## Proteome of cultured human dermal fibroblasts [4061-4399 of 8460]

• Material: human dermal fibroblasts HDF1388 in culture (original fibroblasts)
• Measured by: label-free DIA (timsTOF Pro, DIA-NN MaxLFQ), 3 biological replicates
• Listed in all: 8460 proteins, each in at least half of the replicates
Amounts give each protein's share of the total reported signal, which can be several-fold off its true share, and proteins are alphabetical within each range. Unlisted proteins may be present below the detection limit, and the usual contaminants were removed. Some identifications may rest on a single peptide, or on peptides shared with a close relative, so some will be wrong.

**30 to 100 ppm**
• AADAT
• ABAT
• ABCA1
• ABI2
• ACBD5
• ACYP1
• AEBP1
• AFG2B
• AHCTF1
• AK6
• ANKRD17
• ARFRP1
• ARHGAP15
• ARHGAP23
• ARHGEF6
• ARLN
• ARMC6
• ARMH3
• ATP13A3
• ATP1A2
• B3GAT3
• BBS1
• BCAR3
• BCAS2
• BCKDK
• BCL10
• BECN1
• BLOC1S3
• BLOC1S4
• C1GALT1
• C1orf122
• CABLES1
• CCDC127
• CCM2
• CDC23
• CDC27
• CDC40
• CDK1
• CDKN2A
• CEBPD
• CELSR3
• CHLSN
• CHMP2B
• CHMP4A
• CHPF
• CIT
• CLCN3
• CLN5
• COG1
• COG8
• COIL
• COL24A1
• CORO2B
• COX17
• CPM
• CPS1
• CPTP
• CSNK1D
• CST3
• CTTNBP2NL
• CUL4B
• CYB561D2
• CYBC1
• DAAM2
• DDHD2
• DGLUCY
• DGUOK
• DIS3L2
• DLG5
• DMP1
• DNAJC19
• DNAJC2
• DNMBP
• DOLPP1
• DPCD
• DUSP12
• EDEM3
• ELP2
• ENOSF1
• ENPP2
• ENPP4
• EPB41L2
• ERICH3
• ERRFI1
• EXT1
• FADS2
• FADS3
• FAM136A
• FAM174A
• FBXO16
• FBXO4
• FBXO9
• FIG4
• FILIP1L
• FLCN
• FYTTD1
• FZD2
• GHDC
• GHITM
• GID8
• GLIPR1
• GOLGA1
• GPALPP1
• GPAT4
• GPKOW
• GPN1
• GPR107
• GPR68
• GRAMD1B
• GRK2
• HAX1
• HDHD5
• HEATR6
• HEG1
• HLTF
• HMBS
• HMGN2
• HPS3
• HSDL1
• HSPB8
• IFIT3
• IFT172
• IFT57
• IGSF8
• IK
• INPP4A
• INTS11
• IQGAP3
• IRAK1
• ITFG1
• ITGA6
• JMJD6
• KANK1
• KCTD21
• KIFAP3
• KYAT1
• LAMB1
• LMLN
• LRCH4
• LRRC14
• LRSAM1
• MAN1A2
• MAPKBP1
• MARK3
• MB21D2
• MDP1
• MGARP
• MGAT4B
• Mgu
• MIA2
• MICU2
• MMAA
• MOB2
• MRGBP
• MRPL16
• MRPL28
• MRPL44
• MRPS35
• MRPS5
• MTA1
• MTMR14
• MTMR9
• NAA10
• NATD1
• NCAPD2
• NCS1
• NDUFAF4
• NEO1
• NGLY1
• NHSL3
• NID1
• NKIRAS1
• NOL9
• NOP53
• NT5C3B
• OSGEP
• PAF1
• PDK1
• PGAM5
• PIAS4
• PIK3CD-AS1
• PIP4K2C
• PLAC9
• PLCD1
• PLEKHM2
• PLXND1
• POGLUT2
• POLR2L
• POP4
• PPHLN1
• PPP3CB
• PPP3CC
• PREPL
• PSD3
• PSMG3
• PTPN9
• PUDP
• RAB11FIP3
• RAB24
• RABGAP1L
• RASA2
• RBBP5
• RBBP6
• RBM26
• RETREG2
• RFK
• RFLNB
• RGP1
• RGS10
• RHBDF1
• RINT1
• RNF170
• RPAP1
• RSF1
• RUFY3
• SAMD4B
• SCO2
• SCOC
• SDC4
• SEPTIN10
• SESN2
• SIRPA
• SLC30A9
• SLC33A1
• SLC37A3
• SLC39A10
• SMARCC2
• SMG9
• SMN1
• SMPD4
• SMURF2
• SNRNP27
• SON
• SPATA20
• SPG7
• SRRM1
• STK11IP
• STX6
• SUGT1
• SYNJ1
• SYVN1
• TARS2
• TBC1D10B
• TBC1D20
• TBCK
• TCEAL4
• TECPR2
• TFPI2
• THADA
• THBD
• THEM6
• THG1L
• TJP2
• TK2
• TMEM14C
• TMEM87B
• TMF1
• TOMM5
• TPRG1L
• TRAFD1
• TRAM1
• TRAPPC12
• TRIM77
• TRMT5
• TSC22D1
• TTC27
• TTL
• TTPAL
• TXNDC9
• UBASH3B
• UBR2
• UBR3
• USP19
• UTP14A
• UTP4
• VPS37C
• WDFY3
• WDR19
• WDR46
• WDR70
• WDR81
• WIPF2
• WRNIP1
• XPO5
• XRCC1
• YTHDC1
• ZC2HC1A
• ZC3H7A
• ZNF667
• ZNG1B
• ZNRD2

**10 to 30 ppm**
• ACSS3
• CAMK2D
• CASP8
• CCDC86
• CUL7
• CWC27
• DAB2IP
• DOK1
• DUS2
• EDC3
• EPHB4
• FN3K
• GCLC
• HMGCS1
• IL6ST
• INTS2
• KIDINS220
• LIG3
• MFF
• MICALL1
• MKLN1
• MMP1
• MZT1
• NACC2
• NADSYN1
• NAXD
• NF2
• NMNAT1
• OCIAD2
• PARG
• PCBP2
• PEDS1
• POGZ
• RRP15
• SCARF2
• SDR39U1
• SERPINB7
• SIRT5
• SLC5A3
• SRXN1
• SSH1
• STRADA
• SYMPK
• TRMT61A
• VRK2
• XYLT1
• YPEL5
• ZNF578